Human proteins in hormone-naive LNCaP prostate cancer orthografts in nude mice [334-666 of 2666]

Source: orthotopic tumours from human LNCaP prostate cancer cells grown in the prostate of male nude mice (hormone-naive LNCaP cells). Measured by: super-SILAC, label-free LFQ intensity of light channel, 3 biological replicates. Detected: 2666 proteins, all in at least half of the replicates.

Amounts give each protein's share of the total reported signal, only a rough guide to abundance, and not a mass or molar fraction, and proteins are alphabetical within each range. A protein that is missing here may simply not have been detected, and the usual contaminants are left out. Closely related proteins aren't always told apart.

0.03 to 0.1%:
Gene	Description
AADAT	Kynurenine/alpha-aminoadipate aminotransferase, mitochondrial
AARSD1	Alanyl-tRNA editing protein Aarsd1
ABHD11	sn-1-specific diacylglycerol lipase ABHD11
ABHD14B	Putative protein-lysine deacylase ABHD14B
ACADM	Medium-chain specific acyl-CoA dehydrogenase, mitochondrial
ACAT2	Acetyl-CoA acetyltransferase, cytosolic
ACO1	Cytoplasmic aconitate hydratase
ACOT13	Acyl-coenzyme A thioesterase 13
ACP3	Prostatic acid phosphatase
ADH5	Alcohol dehydrogenase class-3
ADPGK	ADP-dependent glucokinase
ADSL	Adenylosuccinate lyase
AGRN	Agrin
AHCTF1	Protein ELYS
AHCY	Adenosylhomocysteinase
AIMP1	Aminoacyl tRNA synthase complex-interacting multifunctional protein 1
AK1	Adenylate kinase isoenzyme 1
AKR7A2	Aflatoxin B1 aldehyde reductase member 2
ALDH18A1	Delta-1-pyrroline-5-carboxylate synthase
ALDH1B1	Aldehyde dehydrogenase X, mitochondrial
ALDH2	Aldehyde dehydrogenase, mitochondrial
ALYREF	THO complex subunit 4
ANXA1	Annexin A1
ANXA4	Annexin A4
ASPH	Aspartyl/asparaginyl beta-hydroxylase
ATAD3A	ATPase family AAA domain-containing protein 3A
ATP2A2	Sarcoplasmic/endoplasmic reticulum calcium ATPase 2
ATP5PD	ATP synthase peripheral stalk subunit d, mitochondrial
ATP6V1A	V-type proton ATPase catalytic subunit A
ATXN10	Ataxin-10
BCCIP	BRCA2 and CDKN1A-interacting protein
BDH1	D-beta-hydroxybutyrate dehydrogenase, mitochondrial
BLMH	Bleomycin hydrolase
BOP1	Ribosome biogenesis protein BOP1
BPHL	Serine hydrolase BPHL
BRIX1	Ribosome biogenesis protein BRX1 homolog
C11orf54	Ester hydrolase C11orf54
CACYBP	Calcyclin-binding protein
CAND1	Cullin-associated NEDD8-dissociated protein 1
CARS1	Cysteine--tRNA ligase, cytoplasmic
CBS	Cystathionine beta-synthase
CCDC124	Coiled-coil domain-containing protein 124
CCDC51	Mitochondrial potassium channel
CCDC86	Coiled-coil domain-containing protein 86
CCT4	T-complex protein 1 subunit delta
CD9	CD9 antigen
CDC37	Hsp90 co-chaperone Cdc37
CDK1	Cyclin-dependent kinase 1
CDK5RAP3	CDK5 regulatory subunit-associated protein 3
CFL1	Cofilin-1
CHORDC1	Cysteine and histidine-rich domain-containing protein 1
CISD3	CDGSH iron-sulfur domain-containing protein 3, mitochondrial
CKAP5	Cytoskeleton-associated protein 5
CKMT1A	Creatine kinase U-type, mitochondrial
CLGN	Calmegin
CLIC1	Chloride intracellular channel protein 1
CLTC	Clathrin heavy chain 1
CMBL	Carboxymethylenebutenolidase homolog
COASY	Bifunctional coenzyme A synthase
COG2	Conserved oligomeric Golgi complex subunit 2
COL6A1	Collagen alpha-1(VI) chain
COMT	Catechol O-methyltransferase
COPB2	Coatomer subunit beta'
CORO1B	Coronin-1B
COX5A	Cytochrome c oxidase subunit 5A, mitochondrial
COX7A2	Cytochrome c oxidase subunit 7A2, mitochondrial
CPT1A	Carnitine O-palmitoyltransferase 1, liver isoform
CPT2	Carnitine O-palmitoyltransferase 2, mitochondrial
CRYZ	Quinone oxidoreductase
CSTB	Cystatin-B
CTNND1	Catenin delta-1
CTPS2	CTP synthase 2
CUL4A	Cullin-4A
CYB5A	Cytochrome b5
CYB5B	Cytochrome b5 type B
CYCS	Cytochrome c
CZIB	CXXC motif containing zinc binding protein
DAP3	Small ribosomal subunit protein mS29
DCPS	m7GpppX diphosphatase
DCTPP1	dCTP pyrophosphatase 1
DDAH1	N(G),N(G)-dimethylarginine dimethylaminohydrolase 1
DDOST	Dolichyl-diphosphooligosaccharide--protein glycosyltransferase 48 kDa subunit
DDX21	Nucleolar RNA helicase 2
DECR1	2,4-dienoyl-CoA reductase [(3E)-enoyl-CoA-producing], mitochondrial
DHCR7	7-dehydrocholesterol reductase
DHODH	Dihydroorotate dehydrogenase (quinone), mitochondrial
DIAPH1	Protein diaphanous homolog 1
DKC1	H/ACA ribonucleoprotein complex subunit DKC1
DNAJA3	DnaJ homolog subfamily A member 3, mitochondrial
DNPEP	Aspartyl aminopeptidase
DPP3	Dipeptidyl peptidase 3
EBP	3-beta-hydroxysteroid-Delta(8),Delta(7)-isomerase
EEA1	Early endosome antigen 1
EIF2AK2	Interferon-induced, double-stranded RNA-activated protein kinase
EIF3C/EIF3CL	Eukaryotic translation initiation factor 3 subunit C
EMD	Emerin
ENOPH1	Enolase-phosphatase E1
EPHX2	Bifunctional epoxide hydrolase 2
EPM2AIP1	EPM2A-interacting protein 1
ERO1A	ERO1-like protein alpha
ETFDH	Electron transfer flavoprotein-ubiquinone oxidoreductase, mitochondrial
ETHE1	Persulfide dioxygenase ETHE1, mitochondrial
FAAH	Fatty-acid amide hydrolase 1
FADS2	Acyl-CoA 6-desaturase
FAF2	FAS-associated factor 2
FDPS	Farnesyl pyrophosphate synthase
FDXR	NADPH:adrenodoxin oxidoreductase, mitochondrial
GAA	Lysosomal alpha-glucosidase
GALNT7	N-acetylgalactosaminyltransferase 7
GBE1	1,4-alpha-glucan-branching enzyme
GBF1	Golgi-specific brefeldin A-resistance guanine nucleotide exchange factor 1
GDI1	Rab GDP dissociation inhibitor alpha
GEMIN5	Gem-associated protein 5
GHITM	Growth hormone-inducible transmembrane protein
GLUD1/GLUD2	Glutamate dehydrogenase 1, mitochondrial
GMPPB	Mannose-1-phosphate guanylyltransferase catalytic subunit beta
GNPDA1	Glucosamine-6-phosphate deaminase 1
GOLGA2	Golgin subfamily A member 2
GOLGA3	Golgin subfamily A member 3
GOLM1	Golgi membrane protein 1
GPX4	Phospholipid hydroperoxide glutathione peroxidase GPX4
GSTK1	Glutathione S-transferase kappa 1
GTPBP10	GTP-binding protein 10
GTPBP4	GTP-binding protein 4
H1-10	Histone H1.10
H1-5	Histone H1.5
HDHD5	Haloacid dehalogenase-like hydrolase domain-containing 5
HMBS	Porphobilinogen deaminase
HMGB2	High mobility group protein B2
HNRNPF	Heterogeneous nuclear ribonucleoprotein F
HNRNPUL2	Heterogeneous nuclear ribonucleoprotein U-like protein 2
HSD17B11	Estradiol 17-beta-dehydrogenase 11
ILVBL	2-hydroxyacyl-CoA lyase 2
IQGAP2	Ras GTPase-activating-like protein IQGAP2
KHSRP	Far upstream element-binding protein 2
KIF5B	Kinesin-1 heavy chain
KPNA2	Importin subunit alpha-1
KPNB1	Importin subunit beta-1
LACTB2	Endoribonuclease LACTB2
LAMC1	Laminin subunit gamma-1
LARP1	La-related protein 1
LBR	Delta(14)-sterol reductase LBR
LIMA1	LIM domain and actin-binding protein 1
LNPEP	Leucyl-cystinyl aminopeptidase
LPP	Lipoma-preferred partner
LRBA	Lipopolysaccharide-responsive and beige-like anchor protein
LYAR	Cell growth-regulating nucleolar protein
LYPLA1	Acyl-protein thioesterase 1
MAP1B	Microtubule-associated protein 1B
MAP1S	Microtubule-associated protein 1S
MCM6	DNA replication licensing factor MCM6
MDC1	Mediator of DNA damage checkpoint protein 1
MDH1	Malate dehydrogenase, cytoplasmic
ME2	NAD-dependent malic enzyme, mitochondrial
METTL26	Methyltransferase-like 26
MIPEP	Mitochondrial intermediate peptidase
MLEC	Malectin
MMAB	Corrinoid adenosyltransferase MMAB
MRM1	rRNA methyltransferase 1, mitochondrial
MRPL1	Large ribosomal subunit protein uL1m
MRPL19	Large ribosomal subunit protein bL19m
MRPL3	Large ribosomal subunit protein uL3m
MRPL37	Large ribosomal subunit protein mL37
MRPL4	Large ribosomal subunit protein uL4m
MRPL44	Large ribosomal subunit protein mL44
MRPL45	Large ribosomal subunit protein mL45
MRPL46	Large ribosomal subunit protein mL46
MRPL9	Large ribosomal subunit protein bL9m
MRPS22	Small ribosomal subunit protein mS22
MRPS27	Small ribosomal subunit protein mS27
MRPS30	Large ribosomal subunit protein mL65
MRPS31	Small ribosomal subunit protein mS31
MRPS7	Small ribosomal subunit protein uS7m
MTARC1	Mitochondrial amidoxime-reducing component 1
MTDH	Protein LYRIC
NAE1	NEDD8-activating enzyme E1 regulatory subunit
NAP1L4	Nucleosome assembly protein 1-like 4
NASP	Nuclear autoantigenic sperm protein
NAT1	Arylamine N-acetyltransferase 1
NCLN	BOS complex subunit NCLN
NCSTN	Nicastrin
NDUFA12	NADH dehydrogenase [ubiquinone] 1 alpha subcomplex subunit 12
NDUFA5	NADH dehydrogenase [ubiquinone] 1 alpha subcomplex subunit 5
NDUFA6	NADH dehydrogenase [ubiquinone] 1 alpha subcomplex subunit 6
NDUFA8	NADH dehydrogenase [ubiquinone] 1 alpha subcomplex subunit 8
NDUFB4	NADH dehydrogenase [ubiquinone] 1 beta subcomplex subunit 4
NDUFB9	NADH dehydrogenase [ubiquinone] 1 beta subcomplex subunit 9
NDUFS1	NADH-ubiquinone oxidoreductase 75 kDa subunit, mitochondrial
NDUFS2	NADH dehydrogenase [ubiquinone] iron-sulfur protein 2, mitochondrial
NDUFS3	NADH dehydrogenase [ubiquinone] iron-sulfur protein 3, mitochondrial
NDUFS5	NADH dehydrogenase [ubiquinone] iron-sulfur protein 5
NDUFV1	NADH dehydrogenase [ubiquinone] flavoprotein 1, mitochondrial
NHLRC2	NHL repeat-containing protein 2
NIBAN2	Protein Niban 2
NIPSNAP1	Protein NipSnap homolog 1
NIT2	Omega-amidase NIT2
NLN	Neurolysin, mitochondrial
NOP2	28S rRNA (cytosine(4447)-C(5))-methyltransferase
NPM3	Nucleoplasmin-3
NQO1	NAD(P)H dehydrogenase [quinone] 1
NSDHL	Sterol-4-alpha-carboxylate 3-dehydrogenase, decarboxylating
NT5DC2	5'-nucleotidase domain-containing protein 2
NTPCR	Cancer-related nucleoside-triphosphatase
NUDT19	Acyl-coenzyme A diphosphatase NUDT19
NUDT2	Bis(5'-nucleosyl)-tetraphosphatase [asymmetrical]
NUDT5	ADP-sugar pyrophosphatase
NUDT9	ADP-ribose pyrophosphatase, mitochondrial
NUP107	Nuclear pore complex protein Nup107
NUP133	Nuclear pore complex protein Nup133
NUP155	Nuclear pore complex protein Nup155
NUP214	Nuclear pore complex protein Nup214
NUP50	Nuclear pore complex protein Nup50
NUP93	Nuclear pore complex protein Nup93
NUP98	Nuclear pore complex protein Nup98-Nup96
OCIAD2	OCIA domain-containing protein 2
OSBPL8	Oxysterol-binding protein-related protein 8
OXCT1	Succinyl-CoA:3-ketoacid coenzyme A transferase 1, mitochondrial
PACSIN2	Protein kinase C and casein kinase substrate in neurons protein 2
PARK7	Parkinson disease protein 7
PC	Pyruvate carboxylase, mitochondrial
PDCD11	Protein RRP5 homolog
PDCD4	Programmed cell death protein 4
PDE12	2',5'-phosphodiesterase 12
PDIA5	Protein disulfide-isomerase A5
PES1	Pescadillo homolog
PFAS	Phosphoribosylformylglycinamidine synthase
PKP3	Plakophilin-3
PLOD1	Procollagen-lysine,2-oxoglutarate 5-dioxygenase 1
PNPO	Pyridoxine-5'-phosphate oxidase
PON2	Serum paraoxonase/arylesterase 2
POR	NADPH--cytochrome P450 reductase
PPT1	Palmitoyl-protein thioesterase 1
PRDX4	Peroxiredoxin-4
PRKAR2A	cAMP-dependent protein kinase type II-alpha regulatory subunit
PRMT5	Protein arginine N-methyltransferase 5
PRRC2C	Protein PRRC2C
PSMD8	26S proteasome non-ATPase regulatory subunit 8
PSME1	Proteasome activator complex subunit 1
PSME2	Proteasome activator complex subunit 2
PSPH	Phosphoserine phosphatase
PTCD3	Small ribosomal subunit protein mS39
QARS1	Glutamine--tRNA ligase
RCC1	Regulator of chromosome condensation
RCC2	Protein RCC2
RCN1	Reticulocalbin-1
REEP6	Receptor expression-enhancing protein 6
RMDN1	Regulator of microtubule dynamics protein 1
RMDN3	Regulator of microtubule dynamics protein 3
RNH1	Ribonuclease inhibitor
RO60	RNA-binding protein RO60
RPA2	Replication protein A 32 kDa subunit
RPL13A	Large ribosomal subunit protein uL13
RPL14	Large ribosomal subunit protein eL14
RPL3	Large ribosomal subunit protein uL3
RPL7L1	Ribosomal protein uL30-like
RPN2	Dolichyl-diphosphooligosaccharide--protein glycosyltransferase subunit 2
RRM1	Ribonucleoside-diphosphate reductase large subunit
RRP12	RRP12-like protein
RRP1B	Ribosomal RNA processing protein 1 homolog B
RRS1	Ribosome biogenesis regulatory protein homolog
RTCA	RNA 3'-terminal phosphate cyclase
S100A11	Protein S100-A11
SAMHD1	Deoxynucleoside triphosphate triphosphohydrolase SAMHD1
SARS1	Serine--tRNA ligase, cytoplasmic
SCAMP1	Secretory carrier-associated membrane protein 1
SCAMP2	Secretory carrier-associated membrane protein 2
SCFD1	Sec1 family domain-containing protein 1
SDHB	Succinate dehydrogenase [ubiquinone] iron-sulfur subunit, mitochondrial
SEC13	Protein SEC13 homolog
SEC23B	Protein transport protein Sec23B
SEC23IP	SEC23-interacting protein
SEC24C	Protein transport protein Sec24C
SEC31A	Protein transport protein Sec31A
SFPQ	Splicing factor, proline- and glutamine-rich
SFXN3	Sideroflexin-3
SHMT1	Serine hydroxymethyltransferase, cytosolic
SHMT2	Serine hydroxymethyltransferase, mitochondrial
SLC25A1	Tricarboxylate transport protein, mitochondrial
SLC25A13	Electrogenic aspartate/glutamate antiporter SLC25A13, mitochondrial
SLIRP	SRA stem-loop-interacting RNA-binding protein, mitochondrial
SLTM	SAFB-like transcription modulator
SMC4	Structural maintenance of chromosomes protein 4
SMCHD1	Structural maintenance of chromosomes flexible hinge domain-containing protein 1
SMS	Spermine synthase
SNRPA	U1 small nuclear ribonucleoprotein A
SNX1	Sorting nexin-1
SQOR	Sulfide:quinone oxidoreductase, mitochondrial
SRM	Spermidine synthase
ST13/ST13P5	Hsc70-interacting protein
STEAP1	STEAP1 protein
STEAP2	Metalloreductase STEAP2
STK39	STE20/SPS1-related proline-alanine-rich protein kinase
STOML2	Stomatin-like protein 2, mitochondrial
SUN2	SUN domain-containing protein 2
TARS2	Threonine--tRNA ligase, mitochondrial
TBCD	Tubulin-specific chaperone D
TBCE	Tubulin-specific chaperone E
TBL3	Transducin beta-like protein 3
TFB2M	Dimethyladenosine transferase 2, mitochondrial
THEM6	Protein THEM6
THOP1	Thimet oligopeptidase
THRAP3	Thyroid hormone receptor-associated protein 3
TIMM50	Mitochondrial import inner membrane translocase subunit TIM50
TMEM33	Transmembrane protein 33
TMEM70	Transmembrane protein 70, mitochondrial
TMT1A	Thiol S-methyltransferase TMT1A
TMX1	Thioredoxin-related transmembrane protein 1
TNKS1BP1	182 kDa tankyrase-1-binding protein
TOMM70	Mitochondrial import receptor subunit TOM70
TOP1	DNA topoisomerase 1
TP53RK	EKC/KEOPS complex subunit TP53RK
TPP1	Tripeptidyl-peptidase 1
TPT1	Translationally-controlled tumor protein
TRMT10C	tRNA methyltransferase 10 homolog C
TSFM	Elongation factor Ts, mitochondrial
TSN	Translin
TUBA1C	Tubulin alpha-1C chain
TXNDC17	Thioredoxin domain-containing protein 17
TXNDC5	Thioredoxin domain-containing protein 5
UMPS	Uridine 5'-monophosphate synthase
UNC45A	Protein unc-45 homolog A
UPF1	Regulator of nonsense transcripts 1
UQCRQ	Cytochrome b-c1 complex subunit 8
USO1	General vesicular transport factor p115
VAT1	Synaptic vesicle membrane protein VAT-1 homolog
WARS1	Tryptophan--tRNA ligase, cytoplasmic
XPNPEP1	Xaa-Pro aminopeptidase 1
XPOT	Exportin-T
YARS1	Tyrosine--tRNA ligase, cytoplasmic
YARS2	Tyrosine--tRNA ligase, mitochondrial
YWHAB	14-3-3 protein beta/alpha
ZC3HAV1	Zinc finger CCCH-type antiviral protein 1
ZYX	Zyxin